# Ceramide transfer protein (COL4A3BP), Homo sapiens

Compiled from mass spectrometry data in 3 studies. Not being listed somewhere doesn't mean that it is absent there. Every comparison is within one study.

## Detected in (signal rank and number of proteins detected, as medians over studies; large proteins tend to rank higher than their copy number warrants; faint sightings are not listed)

NALM-6 cells; #1800 of 8100 (1 study)
blood platelets; #2800 of 4100 (1 study)
brain microvascular endothelial cells; #3200 of 4900 (1 study)